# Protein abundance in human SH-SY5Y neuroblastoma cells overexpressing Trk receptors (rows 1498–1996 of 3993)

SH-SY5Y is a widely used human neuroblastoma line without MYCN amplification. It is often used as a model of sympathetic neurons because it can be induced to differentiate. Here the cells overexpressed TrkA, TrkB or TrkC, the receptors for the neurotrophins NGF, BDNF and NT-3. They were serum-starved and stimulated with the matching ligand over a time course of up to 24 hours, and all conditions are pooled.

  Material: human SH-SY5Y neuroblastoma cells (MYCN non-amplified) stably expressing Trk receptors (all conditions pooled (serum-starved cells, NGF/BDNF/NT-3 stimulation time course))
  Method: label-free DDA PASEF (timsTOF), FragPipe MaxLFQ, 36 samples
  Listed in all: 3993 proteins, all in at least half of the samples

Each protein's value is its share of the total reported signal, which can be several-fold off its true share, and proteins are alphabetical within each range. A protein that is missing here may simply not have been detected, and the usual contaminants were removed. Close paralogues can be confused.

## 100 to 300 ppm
  AARSD1, Alanyl-tRNA editing protein Aarsd1
  ABCD3, ATP-binding cassette sub-family D member 3
  ABCF2, ATP-binding cassette sub-family F member 2
  ABHD10, Palmitoyl-protein thioesterase ABHD10, mitochondrial
  ACADVL, Very long-chain specific acyl-CoA dehydrogenase, mitochondrial
  ACOT1, Acyl-coenzyme A thioesterase 1
  ACOX1, Peroxisomal acyl-coenzyme A oxidase 1
  ACP1, Low molecular weight phosphotyrosine protein phosphatase
  ACSL1, Long-chain-fatty-acid--CoA ligase 1
  ACYP1, Acylphosphatase-1
  ADK, Adenosine kinase
  ADPGK, ADP-dependent glucokinase
  ADSL, Adenylosuccinate lyase
  AFAP1, Actin filament-associated protein 1
  AFDN, Afadin
  AFG3L2, Mitochondrial inner membrane m-AAA protease component AFG3L2
  AHCYL1, S-adenosylhomocysteine hydrolase-like protein 1
  AHNAK, Neuroblast differentiation-associated protein AHNAK
  AIDA, Axin interactor, dorsalization-associated protein
  AIMP2, Aminoacyl tRNA synthase complex-interacting multifunctional protein 2
  AKAP8L, A-kinase anchor protein 8-like
  AKT3, RAC-gamma serine/threonine-protein kinase
  ANK2, Ankyrin-2
  ANKRD17, Ankyrin repeat domain-containing protein 17
  ANKZF1, tRNA endonuclease ANKZF1
  ANXA11, Annexin A11
  AP1M1, AP-1 complex subunit mu-1
  AP2A1, AP-2 complex subunit alpha-1
  AP3D1, AP-3 complex subunit delta-1
  APPL1, DCC-interacting protein 13-alpha
  APRT, Adenine phosphoribosyltransferase
  AQR, RNA helicase aquarius
  ARFGAP1, ADP-ribosylation factor GTPase-activating protein 1
  ARID2, AT-rich interactive domain-containing protein 2
  ARPP19, cAMP-regulated phosphoprotein 19
  ASCC1, Activating signal cointegrator 1 complex subunit 1
  ASNS, Asparagine synthetase [glutamine-hydrolyzing]
  ATAD1, Outer mitochondrial transmembrane helix translocase
  ATP6V1B2, V-type proton ATPase subunit B, brain isoform
  ATP6V1F, V-type proton ATPase subunit F
  BABAM1, BRISC and BRCA1-A complex member 1
  BAG6, Large proline-rich protein BAG6
  BCAT1, Branched-chain-amino-acid aminotransferase, cytosolic
  BCKDHA, 2-oxoisovalerate dehydrogenase subunit alpha, mitochondrial
  BIN1, Myc box-dependent-interacting protein 1
  BMI1, Polycomb complex protein BMI-1
  BOD1L1, Biorientation of chromosomes in cell division protein 1-like 1
  BOP1, Ribosome biogenesis protein BOP1
  BRD4, Bromodomain-containing protein 4
  BRK1, Protein BRICK1
  BUD23, 18S rRNA (guanine-N(7))-methyltransferase
  C2CD2, C2 domain-containing protein 2
  CAPN1, Calpain-1 catalytic subunit
  CASP3, Caspase-3
  CAST, Calpastatin
  CCNT1, Cyclin-T1
  CDC40, Pre-mRNA-processing factor 17
  CDH2, Cadherin-2
  CDK11A, Cyclin-dependent kinase 11A
  CDK2, Cyclin-dependent kinase 2
  CETN2, Centrin-2
  CHAMP1, Chromosome alignment-maintaining phosphoprotein 1
  CHD8, Chromodomain-helicase-DNA-binding protein 8
  CHN1, N-chimaerin
  CHP1, Calcineurin B homologous protein 1
  CISD1, CDGSH iron-sulfur domain-containing protein 1
  CLASP1, CLIP-associating protein 1
  CLASP2, CLIP-associating protein 2
  CLIC1, Chloride intracellular channel protein 1
  CMTR1, Cap-specific mRNA (nucleoside-2'-O-)-methyltransferase 1
  CNOT9, CCR4-NOT transcription complex subunit 9
  CNP, 2',3'-cyclic-nucleotide 3'-phosphodiesterase
  CNTFR, Ciliary neurotrophic factor receptor subunit alpha
  COA3, Cytochrome c oxidase assembly factor 3 homolog, mitochondrial
  COIL, Coilin
  COMT, Catechol O-methyltransferase
  COPG2, Coatomer subunit gamma-2
  COPS4, COP9 signalosome complex subunit 4
  COPS5, COP9 signalosome complex subunit 5
  COPS6, COP9 signalosome complex subunit 6
  COPZ1, Coatomer subunit zeta-1
  COQ9, Ubiquinone biosynthesis protein COQ9, mitochondrial
  CORO7, Coronin-7
  CPPED1, Serine/threonine-protein phosphatase CPPED1
  CPSF2, Cleavage and polyadenylation specificity factor subunit 2
  CPSF3, Cleavage and polyadenylation specificity factor subunit 3
  CRYZ, Quinone oxidoreductase
  CSTF1, Cleavage stimulation factor subunit 1
  CSTF2T, Cleavage stimulation factor subunit 2 tau variant
  CSTF3, Cleavage stimulation factor subunit 3
  CTBP1, C-terminal-binding protein 1
  CUL3, Cullin-3
  CYB5A, Cytochrome b5
  CYB5R3, NADH-cytochrome b5 reductase 3
  CYGB, Cytoglobin
  DBR1, Lariat debranching enzyme
  DCAF7, DDB1- and CUL4-associated factor 7
  DCTN2, Dynactin subunit 2
  DDX19A, ATP-dependent RNA helicase DDX19A
  DDX47, Probable ATP-dependent RNA helicase DDX47
  DHPS, Deoxyhypusine synthase
  DIS3L2, DIS3-like exonuclease 2
  DLAT, Dihydrolipoyllysine-residue acetyltransferase component of pyruvate dehydrogenase complex, mitochondrial
  DLK1, Protein delta homolog 1
  DNAJA3, DnaJ homolog subfamily A member 3, mitochondrial
  DNAJC13, DnaJ homolog subfamily C member 13
  DNM2, Dynamin-2
  DOHH, Deoxyhypusine hydroxylase
  DTYMK, Thymidylate kinase
  DYNC2H1, Cytoplasmic dynein 2 heavy chain 1
  DYNLL2, Dynein light chain 2, cytoplasmic
  ECH1, Delta(3,5)-Delta(2,4)-dienoyl-CoA isomerase, mitochondrial
  EEF1A2, Elongation factor 1-alpha 2
  EFNA5, Ephrin-A5
  EIF2AK2, Interferon-induced, double-stranded RNA-activated protein kinase
  EIF4A2, Eukaryotic initiation factor 4A-II
  EIF4EBP2, Eukaryotic translation initiation factor 4E-binding protein 2
  EIF5, Eukaryotic translation initiation factor 5
  EIPR1, EARP and GARP complex-interacting protein 1
  ELAVL2, ELAV-like protein 2
  ENOPH1, Enolase-phosphatase E1
  ENSA, Alpha-endosulfine
  EPB41, Protein 4.1
  ESS2, Splicing factor ESS-2 homolog
  EYA3, Protein phosphatase EYA3
  FADS2, Acyl-CoA 6-desaturase
  FAM107B, Protein FAM107B
  FAM114A2, Protein FAM114A2
  FAM120A, Constitutive coactivator of PPAR-gamma-like protein 1
  FANCI, Fanconi anemia group I protein
  FAT1, Protocadherin Fat 1
  FAU, Ubiquitin-like FUBI-ribosomal protein eS30 fusion protein
  FDXR, NADPH:adrenodoxin oxidoreductase, mitochondrial
  FGD4, FYVE, RhoGEF and PH domain-containing protein 4
  FKBP10, Peptidyl-prolyl cis-trans isomerase FKBP10
  FKBP2, Peptidyl-prolyl cis-trans isomerase FKBP2
  FKBP5, Peptidyl-prolyl cis-trans isomerase FKBP5
  FNBP1L, Formin-binding protein 1-like
  FSD1, Fibronectin type III and SPRY domain-containing protein 1
  FXR1, RNA-binding protein FXR1
  GAA, Lysosomal alpha-glucosidase
  GATA2, Endothelial transcription factor GATA-2
  GATAD2B, Transcriptional repressor p66-beta
  GEMIN5, Gem-associated protein 5
  GET4, Golgi to ER traffic protein 4 homolog
  GFM1, Elongation factor G, mitochondrial
  GFPT1, Glutamine--fructose-6-phosphate aminotransferase [isomerizing] 1
  GGH, Gamma-glutamyl hydrolase
  GLB1, Beta-galactosidase
  GLRX3, Glutaredoxin-3
  GLTP, Glycolipid transfer protein
  GLYR1, Cytokine-like nuclear factor N-PAC
  GNA13, Guanine nucleotide-binding protein subunit alpha-13
  GNL1, Guanine nucleotide-binding protein-like 1
  GNL3, Guanine nucleotide-binding protein-like 3
  GNPNAT1, Glucosamine 6-phosphate N-acetyltransferase
  GOLGB1, Golgin subfamily B member 1
  GORASP2, Golgi reassembly-stacking protein 2
  GOSR1, Golgi SNAP receptor complex member 1
  GOSR2, Golgi SNAP receptor complex member 2
  GPD2, Glycerol-3-phosphate dehydrogenase, mitochondrial
  GPS1, COP9 signalosome complex subunit 1
  GRB2, Growth factor receptor-bound protein 2
  GRWD1, Glutamate-rich WD repeat-containing protein 1
  GSE1, Genetic suppressor element 1
  GSTM3, Glutathione S-transferase Mu 3
  GSTZ1, Maleylacetoacetate isomerase
  GTF3C5, General transcription factor 3C polypeptide 5
  GUK1, Guanylate kinase
  HAT1, Histone acetyltransferase type B catalytic subunit
  HDAC1, Histone deacetylase 1
  HDHD5, Haloacid dehalogenase-like hydrolase domain-containing 5
  HECTD1, E3 ubiquitin-protein ligase HECTD1
  HEXB, Beta-hexosaminidase subunit beta
  HIP1, Huntingtin-interacting protein 1
  HMGN3, High mobility group nucleosome-binding domain-containing protein 3
  HSD17B11, Estradiol 17-beta-dehydrogenase 11
  HSPBP1, Hsp70-binding protein 1
  HUWE1, E3 ubiquitin-protein ligase HUWE1
  IAH1, Isoamyl acetate-hydrolyzing esterase 1 homolog
  IDE, Insulin-degrading enzyme
  IDH3A, Isocitrate dehydrogenase [NAD] subunit alpha, mitochondrial
  IDH3B, Isocitrate dehydrogenase [NAD] subunit beta, mitochondrial
  IGF1R, Insulin-like growth factor 1 receptor
  IGSF3, Immunoglobulin superfamily member 3
  IK, Protein Red
  ILVBL, 2-hydroxyacyl-CoA lyase 2
  INTS3, Integrator complex subunit 3
  IQSEC1, IQ motif and SEC7 domain-containing protein 1
  IRF2BPL, Probable E3 ubiquitin-protein ligase IRF2BPL
  IRGQ, Immunity-related GTPase family Q protein
  ISL1, Insulin gene enhancer protein ISL-1
  ITGA1, Integrin alpha-1
  KCMF1, E3 ubiquitin-protein ligase KCMF1
  KDM5B, Lysine-specific demethylase 5B
  KGD4, Alpha-ketoglutarate dehydrogenase component 4
  KIDINS220, Kinase D-interacting substrate of 220 kDa
  KIF5C, Kinesin heavy chain isoform 5C
  KNOP1, Lysine-rich nucleolar protein 1
  KPNA2, Importin subunit alpha-1
  L1CAM, Neural cell adhesion molecule L1
  LAMTOR5, Ragulator complex protein LAMTOR5
  LANCL1, Glutathione S-transferase LANCL1
  LARP1, La-related protein 1
  LARP7, La-related protein 7
  LEMD2, LEM domain-containing protein 2
  LETM1, Mitochondrial proton/calcium exchanger protein
  LIG3, DNA ligase 3
  LIMCH1, LIM and calponin homology domains-containing protein 1
  LNPK, Endoplasmic reticulum junction formation protein lunapark
  LRRFIP1, Leucine-rich repeat flightless-interacting protein 1
  LSM14A, Protein LSM14 homolog A
  LSS, Lanosterol synthase
  LTN1, E3 ubiquitin-protein ligase listerin
  MAB21L1, Putative nucleotidyltransferase MAB21L1
  MAD1L1, Mitotic spindle assembly checkpoint protein MAD1
  MAGEA10, Melanoma-associated antigen 10
  MAGT1, Dolichyl-diphosphooligosaccharide--protein glycosyltransferase subunit MAGT1
  MAOA, Amine oxidase [flavin-containing] A
  MAP2K2, Dual specificity mitogen-activated protein kinase kinase 2
  MAT2B, Methionine adenosyltransferase 2 subunit beta
  MAX, Protein max
  MCCC2, Methylcrotonoyl-CoA carboxylase beta chain, mitochondrial
  MCFD2, Multiple coagulation factor deficiency protein 2
  MED15, Mediator of RNA polymerase II transcription subunit 15
  MED28, Mediator of RNA polymerase II transcription subunit 28
  MEIS1, Homeobox protein Meis1
  METAP1, Methionine aminopeptidase 1
  METTL3, N(6)-adenosine-methyltransferase catalytic subunit METTL3
  MEX3A, RNA-binding protein MEX3A
  MFAP1, Microfibrillar-associated protein 1
  MMS19, MMS19 nucleotide excision repair protein homolog
  MOGS, Mannosyl-oligosaccharide glucosidase
  MRPL11, Large ribosomal subunit protein uL11m
  MRPL13, Large ribosomal subunit protein uL13m
  MRPL16, Large ribosomal subunit protein uL16m
  MRPL3, Large ribosomal subunit protein uL3m
  MRPL4, Large ribosomal subunit protein uL4m
  MRPL43, Large ribosomal subunit protein mL43
  MRPL45, Large ribosomal subunit protein mL45
  MRPL53, Large ribosomal subunit protein mL53
  MRPL55, Large ribosomal subunit protein mL55
  MRPL58, Large ribosomal subunit protein mL62
  MRPS27, Small ribosomal subunit protein mS27
  MRPS34, Small ribosomal subunit protein mS34
  MRPS35, Small ribosomal subunit protein mS35
  MRPS9, Small ribosomal subunit protein uS9m
  MT-ATP8, ATP synthase F(0) complex subunit 8
  MTARC1, Mitochondrial amidoxime-reducing component 1
  MTCL1, Microtubule cross-linking factor 1
  MTREX, Exosome RNA helicase MTR4
  NAA25, N-alpha-acetyltransferase 25, NatB auxiliary subunit
  NAE1, NEDD8-activating enzyme E1 regulatory subunit
  NCAPG, Condensin complex subunit 3
  NCBP3, Nuclear cap-binding protein subunit 3
  NDC1, Nucleoporin NDC1
  NDUFA10, NADH dehydrogenase [ubiquinone] 1 alpha subcomplex subunit 10, mitochondrial
  NDUFA7, NADH dehydrogenase [ubiquinone] 1 alpha subcomplex subunit 7
  NDUFA9, NADH dehydrogenase [ubiquinone] 1 alpha subcomplex subunit 9, mitochondrial
  NDUFB8, NADH dehydrogenase [ubiquinone] 1 beta subcomplex subunit 8, mitochondrial
  NDUFS6, NADH dehydrogenase [ubiquinone] iron-sulfur protein 6, mitochondrial
  NDUFV1, NADH dehydrogenase [ubiquinone] flavoprotein 1, mitochondrial
  NDUFV2, NADH dehydrogenase [ubiquinone] flavoprotein 2, mitochondrial
  NEFM, Neurofilament medium polypeptide
  NFIB, Nuclear factor 1 B-type
  NIFK, MKI67 FHA domain-interacting nucleolar phosphoprotein
  NIPBL, Nipped-B-like protein
  NIT2, Omega-amidase NIT2
  NMT1, Glycylpeptide N-tetradecanoyltransferase 1
  NOL10, Nucleolar protein 10
  NOL6, Nucleolar protein 6
  NPC2, NPC intracellular cholesterol transporter 2
  NT5C2, Cytosolic purine 5'-nucleotidase
  NT5DC1, 5'-nucleotidase domain-containing protein 1
  NT5DC2, 5'-nucleotidase domain-containing protein 2
  NUDCD3, NudC domain-containing protein 3
  NUDT19, Acyl-coenzyme A diphosphatase NUDT19
  NUP107, Nuclear pore complex protein Nup107
  NUP133, Nuclear pore complex protein Nup133
  NUP188, Nucleoporin NUP188
  NUP37, Nucleoporin Nup37
  NUP50, Nuclear pore complex protein Nup50
  NUP88, Nuclear pore complex protein Nup88
  OCIAD1, OCIA domain-containing protein 1
  ORC4, Origin recognition complex subunit 4
  OXCT1, Succinyl-CoA:3-ketoacid coenzyme A transferase 1, mitochondrial
  P4HA2, Prolyl 4-hydroxylase subunit alpha-2
  PAIP1, Polyadenylate-binding protein-interacting protein 1
  PALLD, Palladin
  PC, Pyruvate carboxylase, mitochondrial
  PCID2, PCI domain-containing protein 2
  PCYOX1, Prenylcysteine oxidase 1
  PDCD11, Protein RRP5 homolog
  PDCL3, Phosducin-like protein 3
  PELP1, Proline-, glutamic acid- and leucine-rich protein 1
  PES1, Pescadillo homolog
  PEX14, Peroxisomal membrane protein PEX14
  PFDN1, Prefoldin subunit 1
  PFDN6, Prefoldin subunit 6
  PFN2, Profilin-2
  PGM2, Phosphopentomutase
  PGM3, Phosphoacetylglucosamine mutase
  PGRMC1, Membrane-associated progesterone receptor component 1
  PHF10, PHD finger protein 10
  PHF23, PHD finger protein 23
  PLOD3, Multifunctional procollagen lysine hydroxylase and glycosyltransferase LH3
  PMM2, Phosphomannomutase 2
  PMPCA, Mitochondrial-processing peptidase subunit alpha
  PMVK, Phosphomevalonate kinase
  POGLUT3, Protein O-glucosyltransferase 3
  POGZ, Pogo transposable element with ZNF domain
  POLDIP2, Polymerase delta-interacting protein 2
  POLR1B, DNA-directed RNA polymerase I subunit RPA2
  POLR1D, DNA-directed RNA polymerases I and III subunit RPAC2
  POLR2A, DNA-directed RNA polymerase II subunit RPB1
  POLR2E, DNA-directed RNA polymerases I, II, and III subunit RPABC1
  POLR2H, DNA-directed RNA polymerases I, II, and III subunit RPABC3
  POLR2K, DNA-directed RNA polymerases I, II, and III subunit RPABC4
  PON2, Serum paraoxonase/arylesterase 2
  POP7, Ribonuclease P protein subunit p20
  PPA2, Inorganic pyrophosphatase 2, mitochondrial
  PPAT, Amidophosphoribosyltransferase
  PPDPF, Pancreatic progenitor cell differentiation and proliferation factor
  PPHLN1, Periphilin-1
  PPP1R8, Nuclear inhibitor of protein phosphatase 1
  PPP4C, Serine/threonine-protein phosphatase 4 catalytic subunit
  PPP5C, Serine/threonine-protein phosphatase 5
  PPP6C, Serine/threonine-protein phosphatase 6 catalytic subunit
  PRKAA1, 5'-AMP-activated protein kinase catalytic subunit alpha-1
  PRKCI, Protein kinase C iota type
  PRP4K, Serine/threonine-protein kinase PRP4 homolog
  PSAT1, Phosphoserine aminotransferase
  PSMA4, Proteasome subunit alpha type-4
  PSMB4, Proteasome subunit beta type-4
  PSMB6, Proteasome subunit beta type-6
  PSMF1, Proteasome inhibitor PI31 subunit
  PSMG2, Proteasome assembly chaperone 2
  PSPC1, Paraspeckle component 1
  PTK2, Focal adhesion kinase 1
  PTK7, Inactive tyrosine-protein kinase 7
  PTPN12, Tyrosine-protein phosphatase non-receptor type 12
  PUM1, Pumilio homolog 1
  PUM2, Pumilio homolog 2
  PUM3, Pumilio homolog 3
  PURB, Transcriptional regulator protein Pur-beta
  PWP2, Periodic tryptophan protein 2 homolog
  QNG1, Queuosine 5'-phosphate N-glycosylase/hydrolase
  QPRT, Nicotinate-nucleotide pyrophosphorylase [carboxylating]
  RAB4A, Ras-related protein Rab-4A
  RAB5A, Ras-related protein Rab-5A
  RAB5C, Ras-related protein Rab-5C
  RAB6B, Ras-related protein Rab-6B
  RABGAP1, Rab GTPase-activating protein 1
  RAD21, Double-strand-break repair protein rad21 homolog
  RAP1B, Ras-related protein Rap-1b
  RBBP9, Serine hydrolase RBBP9
  RBFOX2, RNA binding protein fox-1 homolog 2
  RBM12B, RNA-binding protein 12B
  RBM22, Pre-mRNA-splicing factor RBM22
  RBM4, RNA-binding protein 4
  RBMXL1, RNA binding motif protein, X-linked-like-1
  RCL1, RNA 3'-terminal phosphate cyclase-like protein
  RECQL, ATP-dependent DNA helicase Q1
  REPS1, RalBP1-associated Eps domain-containing protein 1
  RFC2, Replication factor C subunit 2
  RFC4, Replication factor C subunit 4
  RFC5, Replication factor C subunit 5
  RIMOC1, RAB7A-interacting MON1-CCZ1 complex subunit 1
  RIOX1, Ribosomal oxygenase 1
  RNASEH2A, Ribonuclease H2 subunit A
  RNF113A, E3 ubiquitin-protein ligase RNF113A
  RNF20, E3 ubiquitin-protein ligase BRE1A
  RNPEP, Aminopeptidase B
  RPF2, Ribosome production factor 2 homolog
  RPL29, Large ribosomal subunit protein eL29
  RPL31, Large ribosomal subunit protein eL31
  RPL36AL, Ribosomal protein eL42-like
  RPP30, Ribonuclease P protein subunit p30
  RPS27L, Ribosomal protein eS27-like
  RPS6KA3, Ribosomal protein S6 kinase alpha-3
  RRM2, Ribonucleoside-diphosphate reductase subunit M2
  RRP1B, Ribosomal RNA processing protein 1 homolog B
  RRS1, Ribosome biogenesis regulatory protein homolog
  RTF1, RNA polymerase-associated protein RTF1 homolog
  RUFY3, Protein RUFY3
  SAMM50, Sorting and assembly machinery component 50 homolog
  SARM1, NAD(+) hydrolase SARM1
  SARS1, Serine--tRNA ligase, cytoplasmic
  SCCPDH, Saccharopine dehydrogenase-like oxidoreductase
  SCFD1, Sec1 family domain-containing protein 1
  SDCBP, Syntenin-1
  SDHB, Succinate dehydrogenase [ubiquinone] iron-sulfur subunit, mitochondrial
  SEC11A, Signal peptidase complex catalytic subunit SEC11A
  SEC23IP, SEC23-interacting protein
  SEC24D, Protein transport protein Sec24D
  SEC63, Translocation protein SEC63 homolog
  SELENOI, Ethanolaminephosphotransferase 1
  SERBP1, SERPINE1 mRNA-binding protein 1
  SERF2, Small EDRK-rich factor 2
  SFSWAP, Splicing factor, suppressor of white-apricot homolog
  SHOX2, Short stature homeobox protein 2
  SIN3A, Paired amphipathic helix protein Sin3a
  SKIC2, Superkiller complex protein 2
  SLC39A7, Zinc transporter SLC39A7
  SMARCA1, SWI/SNF-related matrix-associated actin-dependent regulator of chromatin subfamily A member 1
  SMARCAD1, SWI/SNF-related matrix-associated actin-dependent regulator of chromatin subfamily A containing DEAD/H box 1
  SMARCD1, SWI/SNF-related matrix-associated actin-dependent regulator of chromatin subfamily D member 1
  SMG8, Nonsense-mediated mRNA decay factor SMG8
  SMG9, Nonsense-mediated mRNA decay factor SMG9
  SMN1, Survival motor neuron protein
  SMYD5, Protein-lysine N-trimethyltransferase SMYD5
  SNAP23, Synaptosomal-associated protein 23
  SNAP25, Synaptosomal-associated protein 25
  SNRNP27, U4/U6.U5 small nuclear ribonucleoprotein 27 kDa protein
  SNX1, Sorting nexin-1
  SNX4, Sorting nexin-4
  SNX5, Sorting nexin-5
  SOAT1, Sterol O-acyltransferase 1
  SP1, Transcription factor Sp1
  SPAG9, C-Jun-amino-terminal kinase-interacting protein 4
  SPC24, Kinetochore protein Spc24
  SPCS2, Signal peptidase complex subunit 2
  SRP72, Signal recognition particle subunit SRP72
  SRPK2, SRSF protein kinase 2
  SS18, Protein SSXT
  SSU72, RNA polymerase II subunit A C-terminal domain phosphatase SSU72
  STAG2, Cohesin subunit SA-2
  STAT1, Signal transducer and activator of transcription 1-alpha/beta
  STAU1, Double-stranded RNA-binding protein Staufen homolog 1
  STT3A, Dolichyl-diphosphooligosaccharide--protein glycosyltransferase subunit STT3A
  STUB1, E3 ubiquitin-protein ligase CHIP
  SUB1, Activated RNA polymerase II transcriptional coactivator p15
  SUCLG1, Succinate--CoA ligase [ADP/GDP-forming] subunit alpha, mitochondrial
  SUPT6H, Transcription elongation factor SPT6
  SUSD2, Sushi domain-containing protein 2
  SYMPK, Symplekin
  SYNE2, Nesprin-2
  SYNPO2, Synaptopodin-2
  TATDN1, Deoxyribonuclease TATDN1
  TBCB, Tubulin-folding cofactor B
  TBL1XR1, F-box-like/WD repeat-containing protein TBL1XR1
  TBL2, Transducin beta-like protein 2
  TBPL1, TATA box-binding protein-like 1
  TCF3, Transcription factor E2-alpha
  TERF2IP, Telomeric repeat-binding factor 2-interacting protein 1
  TEX10, Testis-expressed protein 10
  THOC2, THO complex subunit 2
  TIAL1, Nucleolysin TIAR
  TIMM13, Mitochondrial import inner membrane translocase subunit Tim13
  TM9SF2, Transmembrane 9 superfamily member 2
  TMA16, Translation machinery-associated protein 16
  TMEM205, Transmembrane protein 205
  TMEM43, Transmembrane protein 43
  TMPO, Lamina-associated polypeptide 2, isoform alpha
  TNFAIP2, Tumor necrosis factor alpha-induced protein 2
  TOMM40, Mitochondrial import receptor subunit TOM40 homolog
  TOMM5, Mitochondrial import receptor subunit TOM5 homolog
  TOR1AIP2, Torsin-1A-interacting protein 2
  TP53I3, Quinone oxidoreductase PIG3
  TPD52L2, Tumor protein D54
  TPP2, Tripeptidyl-peptidase 2
  TRIAP1, TP53-regulated inhibitor of apoptosis 1
  TRIP13, Pachytene checkpoint protein 2 homolog
  TRIP4, Activating signal cointegrator 1
  TSPYL5, Testis-specific Y-encoded-like protein 5
  TSSC4, U5 small nuclear ribonucleoprotein TSSC4
  TTC9C, Tetratricopeptide repeat protein 9C
  TUBB6, Tubulin beta-6 chain
  TUBG1, Tubulin gamma-1 chain
  TWF1, Twinfilin-1
  TYMS, Thymidylate synthase
  UBA3, NEDD8-activating enzyme E1 catalytic subunit
  UBE2C, Ubiquitin-conjugating enzyme E2 C
  UBE2K, Ubiquitin-conjugating enzyme E2 K
  UBE2Q1, Ubiquitin-conjugating enzyme E2 Q1
  UBE2T, Ubiquitin-conjugating enzyme E2 T
  UBR4, E3 ubiquitin-protein ligase UBR4
  UGP2, UTP--glucose-1-phosphate uridylyltransferase
  UNC45A, Protein unc-45 homolog A
  UQCRQ, Cytochrome b-c1 complex subunit 8
  UROD, Uroporphyrinogen decarboxylase
  VAC14, Protein VAC14 homolog
  VPS28, Vacuolar protein sorting-associated protein 28 homolog
  VPS33B, Vacuolar protein sorting-associated protein 33B
  VPS4A, Vacuolar protein sorting-associated protein 4A
  VRK1, Serine/threonine-protein kinase VRK1
  VTA1, Vacuolar protein sorting-associated protein VTA1 homolog
  WDR18, WD repeat-containing protein 18
  WDR36, WD repeat-containing protein 36
  WDR43, WD repeat-containing protein 43
  WDR5, WD repeat-containing protein 5
  WDR82, WD repeat-containing protein 82
  XPO5, Exportin-5
  XPO7, Exportin-7
  ZC3H14, Zinc finger CCCH domain-containing protein 14
  ZC3HAV1L, Zinc finger CCCH-type antiviral protein 1-like
  ZNF22, Zinc finger protein 22
  ZRANB2, Zinc finger Ran-binding domain-containing protein 2
  ZZEF1, Zinc finger ZZ-type and EF-hand domain-containing protein 1